Toxoplasma gondii TGGT1_214350 – putative GTP-binding protein

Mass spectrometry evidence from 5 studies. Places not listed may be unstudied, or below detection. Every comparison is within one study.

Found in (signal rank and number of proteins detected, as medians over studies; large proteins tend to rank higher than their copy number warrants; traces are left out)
- tachyzoites — rank 280 of 4400 (3 studies, 220 to 400)
- cultured cells — rank 250 of 2600 (1 study)

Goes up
- Toxoplasma gondii infection vs uninfected [cultured human cells]: quantified only in infected (n=6)